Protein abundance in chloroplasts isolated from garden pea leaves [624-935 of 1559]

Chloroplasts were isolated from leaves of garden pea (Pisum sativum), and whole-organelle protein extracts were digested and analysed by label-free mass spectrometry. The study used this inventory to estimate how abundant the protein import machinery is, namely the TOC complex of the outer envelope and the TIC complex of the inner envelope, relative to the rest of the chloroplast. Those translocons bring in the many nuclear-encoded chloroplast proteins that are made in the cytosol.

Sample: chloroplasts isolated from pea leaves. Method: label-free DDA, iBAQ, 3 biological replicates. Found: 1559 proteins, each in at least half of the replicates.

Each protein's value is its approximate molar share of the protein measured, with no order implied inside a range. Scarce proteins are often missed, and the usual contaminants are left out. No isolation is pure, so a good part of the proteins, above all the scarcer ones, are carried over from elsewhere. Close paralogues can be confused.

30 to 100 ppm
gene,protein name
KAS,3-oxoacyl-[acyl-carrier-protein] synthase 3 A
KIW84_010054,Ribokinase
KIW84_010063,Chalcone-flavonone isomerase family protein
KIW84_010065,Solanesyl diphosphate synthase
KIW84_010268,Sulfurtransferase
KIW84_010368,RNA helicase
KIW84_010588,Variant 2
KIW84_010657,SOUL heme-binding family protein
KIW84_010695,phosphopyruvate hydratase
KIW84_011098,Uncharacterized protein
KIW84_011273,Methyltransferase type 11 domain-containing protein
KIW84_011642,sulfate adenylyltransferase
KIW84_011662,Uncharacterized protein
KIW84_011892,Protease Do-like 8
KIW84_011940,Mitochondrial porin
KIW84_011972,rRNA methyltransferase YlbH
KIW84_012047,Uncharacterized protein
KIW84_012097,Major facilitator superfamily (MFS) profile domain-containing protein
KIW84_012304,valine--tRNA ligase
KIW84_012380,Protein NDH-DEPENDENT CYCLIC ELECTRON FLOW 5
KIW84_012492,Pyruvate kinase
KIW84_012493,Uncharacterized protein
KIW84_012746,Protein MITOFERRINLIKE 1
KIW84_012803,DNA-directed RNA polymerase
KIW84_012805,SLH domain-containing protein
KIW84_013051,ABC transporter B member 28
KIW84_013052,Uncharacterized protein
KIW84_013139,Iron-binding zinc finger CDGSH type domain-containing protein
KIW84_013383,Succinate--CoA ligase
KIW84_013769,beta-ketoacyl-[acyl-carrier-protein] synthase I
KIW84_014193,Protein PLASTID TRANSCRIPTIONALLY ACTIVE 14
KIW84_014280,isoleucine--tRNA ligase
KIW84_014327,Uncharacterized protein
KIW84_014423,Ribosomal protein/NADH dehydrogenase domain-containing protein
KIW84_014456,30S ribosomal protein S6
KIW84_014580,histidinol dehydrogenase
KIW84_014596,"Ferredoxin--NADP reductase, chloroplastic"
KIW84_014756,Variant 2
KIW84_014820,Mitochondrial pyruvate carrier
KIW84_015046,"Divinyl chlorophyllide a 8-vinyl-reductase, chloroplastic"
KIW84_015059,Amine oxidase domain-containing protein
KIW84_015143,Variant 2
KIW84_015423,Uncharacterized protein
KIW84_015630,Proline iminopeptidase
KIW84_015813,Plastid-lipid-associated protein 4
KIW84_020019,homoserine kinase
KIW84_020303,Uncharacterized protein
KIW84_020379,Lipocalin/cytosolic fatty-acid binding domain-containing protein
KIW84_020509,23 kDa subunit of oxygen evolving system of photosystem II
KIW84_020900,Mitochondrial 3-tRNA processing endonuclease Trz2
KIW84_021136,Zinc metalloprotease egy2
KIW84_021343,Radical SAM core domain-containing protein
KIW84_021576,CBS domain-containing protein cbsx3
KIW84_021965,CBM20 domain-containing protein
KIW84_022188,phosphoribosylaminoimidazolesuccinocarboxamide synthase
KIW84_022221,Cytochrome c oxidase subunit 6b-1
KIW84_022726,Serotonin N-acetyltransferase 2
KIW84_022731,Uncharacterized protein
KIW84_022900,Serine/threonine-protein kinase stn7
KIW84_023003,Cyanobacterial aminoacyl-tRNA synthetase CAAD domain-containing protein
KIW84_023056,ABC transporter B member 26
KIW84_023070,alanine transaminase
KIW84_023398,DExH-box ATP-dependent RNA helicase DExH15 chloroplastic
KIW84_023628,Variant 2
KIW84_023750,Uncharacterized protein
KIW84_023860,Fructokinase-like 2
KIW84_024036,"Glycerol-3-phosphate acyltransferase, chloroplastic"
KIW84_024060,Uncharacterized protein
KIW84_024242,phosphoribosylamine--glycine ligase
KIW84_024457,3-dehydroquinate synthase
KIW84_024874,Methionine aminopeptidase
KIW84_025244,Uncharacterized protein
KIW84_025372,"2-C-methyl-D-erythritol 2,4-cyclodiphosphate synthase"
KIW84_025464,Acyl-activating enzyme 1
KIW84_025487,Uncharacterized protein
KIW84_025526,Protein kinase domain-containing protein
KIW84_025529,"Stromal processing peptidase, chloroplastic"
KIW84_025577,Serine/threonine-protein kinase stn8
KIW84_030269,Peptidyl-prolyl cis-trans isomerase
KIW84_030279,Uncharacterized protein
KIW84_030383,Myelin-associated oligodendrocyte basic protein
KIW84_030503,"Variant 2, Aminopeptidase P2"
KIW84_030866,"Variant 2, Beta-galactosidase"
KIW84_030999,Protein LOW PSII ACCUMULATION 1
KIW84_031595,histidine--tRNA ligase
KIW84_031727,"Thioredoxin-like protein AAED1, chloroplastic"
KIW84_031785,Chloroplast lumen common family protein
KIW84_031831,Mediator of RNA polymerase II transcription subunit 37c
KIW84_032310,Uncharacterized protein
KIW84_032340,Nudix hydrolase 23
KIW84_032485,Uncharacterized protein
KIW84_032543,"Protein FATTY ACID EXPORT 1, chloroplastic"
KIW84_032669,DNA gyrase subunit B
KIW84_032770,50S ribosomal protein 5
KIW84_032982,DUF2470 domain-containing protein
KIW84_033082,Histidine biosynthesis bifunctional protein hisIE
KIW84_033119,Protein COFACTOR ASSEMBLY OF COMPLEX C SUBUNIT B ccb1
KIW84_033444,Flavin mononucleotide hydrolase 1
KIW84_033458,"Protein LUTEIN DEFICIENT 5, chloroplastic"
KIW84_033673,Bifunctional protein FolD 4
KIW84_033796,4-hydroxy-tetrahydrodipicolinate synthase
KIW84_033881,Acetyltransferase tap2
KIW84_034043,ATP-grasp domain-containing protein
KIW84_034296,"Protein RETICULATA, chloroplastic"
KIW84_034511,Transmembrane protein
KIW84_034652,Acyl-[acyl-carrier-protein] hydrolase
KIW84_034697,"Mitochondrial-processing peptidase subunit beta, mitochondrial"
KIW84_034906,Plastid-lipid-associated protein 11
KIW84_034991,Protein ACTIVITY OF BC1 COMPLEX KINASE 3
KIW84_035016,UPF0051 protein abci8
KIW84_035079,Peptide deformylase
KIW84_035653,Amidohydrolase-related domain-containing protein
KIW84_035667,Glucose-6-phosphate 1-dehydrogenase
KIW84_035797,Nuclear transport factor 2 domain-containing protein
KIW84_035897,Pyruvate dehydrogenase E1 component subunit beta
KIW84_036023,cAMP-dependent protein kinase regulatory subunit Cgs1
KIW84_036105,RRM domain-containing protein
KIW84_036284,Isocitrate lyase
KIW84_040005,Uncharacterized protein
KIW84_040008,Amine oxidase domain-containing protein
KIW84_040013,Acyl-CoA N-acyltransferase
KIW84_040030,2-C-methyl-D-erythritol 4-phosphate cytidylyltransferase
KIW84_040128,Phospholipase/carboxylesterase/thioesterase domain-containing protein
KIW84_040223,Serine aminopeptidase S33 domain-containing protein
KIW84_040262,Cytosol aminopeptidase domain-containing protein
KIW84_040727,"Protein FATTY ACID EXPORT 2, chloroplastic"
KIW84_040758,5-nucleotidase
KIW84_040807,Beta-glucosidase-like sfr2
KIW84_041058,1-deoxy-D-xylulose-5-phosphate synthase
KIW84_041507,Tyrosine/serine/threonine protein phosphatase
KIW84_041668,AB hydrolase-1 domain-containing protein
KIW84_041768,Pentatricopeptide repeat-containing protein
KIW84_041776,aminobutyraldehyde dehydrogenase
KIW84_042018,adenylate kinase
KIW84_042112,Prokaryotic-type class I peptide chain release factors domain-containing protein
KIW84_042407,TLDc domain-containing protein
KIW84_042422,Ferredoxin
KIW84_042461,Cytochrome c oxidase subunit 6A
KIW84_042509,"NADH dehydrogenase [ubiquinone] iron-sulfur protein 4, mitochondrial"
KIW84_042853,alanine--glyoxylate transaminase
KIW84_042875,GTP-binding protein Era
KIW84_043333,Ycf3-interacting protein 1
KIW84_043385,Alpha-glucan water dikinase 1
KIW84_043524,Mitochondrial carnitine/acylcarnitine carrier-like protein
KIW84_043896,Uncharacterized protein
KIW84_044279,Variant 2
KIW84_044602,"Chlorophyll(Ide) b reductase NOL, chloroplastic"
KIW84_044905,DNA-directed RNA polymerase
KIW84_045189,Variant 2
KIW84_045260,RNA polymerase Rpb2 domain-containing protein
KIW84_045452,ATP-dependent RNA helicase
KIW84_045781,NAD(P)-binding domain-containing protein
KIW84_045971,Glucose-6-phosphate 1-dehydrogenase
KIW84_046267,ATP synthase F1 complex delta/epsilon subunit N-terminal domain-containing protein
KIW84_046432,Ferulic acid decarboxylase 1
KIW84_050019,GPI inositol-deacylase
KIW84_050327,Uncharacterized protein
KIW84_050488,Lon N-terminal domain-containing protein
KIW84_050602,Glutamyl-tRNA reductase
KIW84_050747,Tocopherol cyclase
KIW84_051075,cysteine--tRNA ligase
KIW84_051285,NADH:ubiquinone oxidoreductase-like 20kDa subunit domain-containing protein
KIW84_051367,adenine phosphoribosyltransferase
KIW84_051469,"Protein DCL, chloroplastic"
KIW84_051475,"Chlorophyll a-b binding protein, chloroplastic"
KIW84_051679,serine--tRNA ligase
KIW84_051701,Acetolactate synthase
KIW84_051871,"Translation factor GUF1 homolog, chloroplastic"
KIW84_051923,PsbP domain-containing protein 2
KIW84_052006,"NAD(P)H-quinone oxidoreductase subunit O, chloroplastic"
KIW84_052095,4-alpha-glucanotransferase
KIW84_052102,Protein ACTIVITY OF BC1 COMPLEX KINASE 8
KIW84_052150,GATA-type transcription activator N-terminal domain-containing protein
KIW84_052301,Probable 6-phosphogluconolactonase
KIW84_052355,protein-serine/threonine phosphatase
KIW84_052356,"Variant 2, Protein PLASTID TRANSCRIPTIONALLY ACTIVE 7"
KIW84_052370,Starch synthase catalytic domain-containing protein
KIW84_052463,Thioredoxin domain-containing protein
KIW84_052471,Ribosome maturation factor RimP N-terminal domain-containing protein
KIW84_052575,Plastid transcriptionally active 6
KIW84_053031,Uncharacterized protein
KIW84_053072,SET domain-containing protein
KIW84_053164,Beta-carotene isomerase D27-like C-terminal domain-containing protein
KIW84_053379,Chloroplast phosphoenolpyruvate/phosphate translocator
KIW84_053519,Hydroxyphenylpyruvate reductase
KIW84_053899,Aminotransferase class I/classII large domain-containing protein
KIW84_053951,J domain-containing protein
KIW84_054056,Protein PLASTID TRANSCRIPTIONALLY ACTIVE 10
KIW84_054313,Tyrosine--tRNA ligase
KIW84_054795,NADH dehydrogenase [ubiquinone] iron-sulfur protein 2
KIW84_054846,DNA-directed RNA polymerase
KIW84_054893,Pyridoxal phosphate homeostasis protein
KIW84_054972,Peptidase S9 prolyl oligopeptidase catalytic domain-containing protein
KIW84_055528,"Photosynthetic NDH subunit of subcomplex B 4, chloroplastic"
KIW84_056413,Prohibitin
KIW84_056662,Uroporphyrinogen decarboxylase
KIW84_056708,MORF/ORRM1/DAG-like MORF domain-containing protein
KIW84_056884,Pentatricopeptide repeat-containing protein At1g02150
KIW84_057020,Chlororespiratory reduction 41
KIW84_057140,Magnesium transporter
KIW84_057354,Aconitate hydratase
KIW84_057457,Protein THYLAKOID FORMATION 1
KIW84_057916,Outer envelope protein 80
KIW84_057983,hydroxyacylglutathione hydrolase
KIW84_058172,K Homology domain-containing protein
KIW84_058175,Photosynthetic NDH subunit of subcomplex B 3
KIW84_058333,Uncharacterized protein
KIW84_058421,"Ribulose bisphosphate carboxylase/oxygenase activase, chloroplastic"
KIW84_060029,glutathione transferase
KIW84_060660,Tocopherol O-methyltransferase
KIW84_060807,Cytochrome b-c1 complex subunit 7
KIW84_060832,2Fe-2S ferredoxin-type domain-containing protein
KIW84_060889,Protein ACTIVITY OF BC1 COMPLEX KINASE 1
KIW84_060997,CoA carboxyltransferase N-terminal domain-containing protein
KIW84_061054,Uncharacterized protein
KIW84_061102,AAA+ ATPase domain-containing protein
KIW84_061211,Uncharacterized protein
KIW84_061240,DNA topoisomerase (ATP-hydrolyzing)
KIW84_061282,DUF7734 domain-containing protein
KIW84_061328,SufE-like protein 1
KIW84_061688,G domain-containing protein
KIW84_061735,Succinate--CoA ligase
KIW84_061756,NAD-dependent epimerase/dehydratase domain-containing protein
KIW84_061989,Uncharacterized protein
KIW84_061990,"Thylakoid lumenal 15.0 kDa protein 2, chloroplastic"
KIW84_062218,Cell division protein FtsZ 2-2
KIW84_062223,GST N-terminal domain-containing protein
KIW84_062253,Uncharacterized protein
KIW84_062501,prolycopene isomerase
KIW84_062968,"RAP release 2, galactose-binding-like domain protein"
KIW84_063218,"Protein BOLA4, chloroplastic/mitochondrial"
KIW84_063254,Photosynthetic NDH subunit of subcomplex B 5
KIW84_063495,"7-hydroxymethyl chlorophyll a reductase, chloroplastic"
KIW84_063753,Uncharacterized protein
KIW84_063777,Variant 2
KIW84_063795,Peptidoglycan binding-like domain-containing protein
KIW84_063823,SAP domain-containing protein
KIW84_064100,Uncharacterized protein
KIW84_064660,Nudix hydrolase 26
KIW84_064721,"Phosphoglucan phosphatase DSP4, amyloplastic"
KIW84_064789,Transmembrane protein
KIW84_064953,"phosphoglucomutase (alpha-D-glucose-1,6-bisphosphate-dependent)"
KIW84_064972,Chorismate synthase
KIW84_065059,Mitochondrial transcription termination factor family protein
KIW84_065278,Uncharacterized protein
KIW84_065435,Dipeptidyl aminopeptidase BIII
KIW84_065990,C3H1-type domain-containing protein
KIW84_066150,AAA+ ATPase domain-containing protein
KIW84_066233,Glycerate dehydrogenase
KIW84_066352,methionine--tRNA ligase
KIW84_066423,Uncharacterized protein
KIW84_066553,Selenoprotein O
KIW84_070075,"Translocon at the outer membrane of chloroplasts 64, variant 2"
KIW84_070285,SET domain-containing protein
KIW84_070706,Uncharacterized protein
KIW84_070875,"UDP-N-acetylmuramoyl-L-alanyl-D-glutamate--2,6-diaminopimelate ligase MurE homolog, chloroplastic"
KIW84_070891,Glutamate--cysteine ligase
KIW84_070965,Gamma carbonic anhydrase-like 2
KIW84_071042,Transaldolase
KIW84_071222,Nuclear pore complex subunit
KIW84_071250,Histone deacetylase 14
KIW84_071304,Methionine gamma-lyase
KIW84_071343,Protein CHLORORESPIRATORY REDUCTION 6
KIW84_071357,Alkaline/neutral invertase
KIW84_071365,S-adenosylmethionine carrier 1
KIW84_071369,"ATP synthase 24 kDa subunit, mitochondrial"
KIW84_071389,shikimate kinase
KIW84_071423,Aminotransferase class I/classII large domain-containing protein
KIW84_071551,Uncharacterized protein
KIW84_071645,ACT domain-containing protein
KIW84_071706,16S rRNA processing protein RimM
KIW84_071989,Lipoxygenase
KIW84_072198,"Protein SLOW GREEN 1, chloroplastic"
KIW84_072253,"3(2),5-bisphosphate nucleotidase"
KIW84_072597,Magnesium-dependent phosphatase 1
KIW84_072609,fructose-bisphosphatase
KIW84_072678,Heat shock 70 kDa protein A
KIW84_072864,shikimate dehydrogenase (NADP(+))
KIW84_073127,Maternal effect embryo arrest 14
KIW84_073174,Alpha/beta hydrolase fold-3 domain-containing protein
KIW84_073343,14 kDa zinc-binding protein
KIW84_073689,Methyltransferase domain-containing protein
KIW84_073782,ADP/ATP translocase
KIW84_073807,Prohibitin
KIW84_073881,Protein RETICULATA-RELATED 4
KIW84_074082,Chromo domain-containing protein
KIW84_074160,amidophosphoribosyltransferase
KIW84_074170,Epimerase protein SDR39U1 chloroplastic
KIW84_074385,NF-kappa-B inhibitor-like protein 2
KIW84_074475,acid phosphatase
KIW84_074573,Rieske domain-containing protein
KIW84_074580,Superoxide dismutase
KIW84_075081,Nitric oxide associated protein 1
KIW84_075813,Tetrapyrrole-binding protein
KIW84_076178,J domain-containing protein
KIW84_076187,50S ribosomal protein L18
KIW84_076435,3-phosphoshikimate 1-carboxyvinyltransferase
KIW84_076473,DUF1499 domain-containing protein
KIW84_076713,Omega-3 fatty acid desaturase
KIW84_076812,NADH dehydrogenase subunit 1
KIW84_076826,DUF2470 domain-containing protein
KIW84_076871,Tetratricopeptide repeat (TPR)-like superfamily protein
KIW84_076906,FMN-binding split barrel
KIW84_077053,Peptide deformylase
KIW84_077087,"ADP,ATP carrier protein"
PCAT1,Catalase

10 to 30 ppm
gene name,description
KIW84_010600,5-deoxynucleotidase
KIW84_032098,H15 domain-containing protein
KIW84_050597,Phosphoglycerate mutase-like protein 1
KIW84_053281,superoxide dismutase
KIW84_061292,THAP4-like heme-binding beta-barrel domain-containing protein
KIW84_063540,Damage-control phosphatase ARMT1-like metal-binding domain-containing protein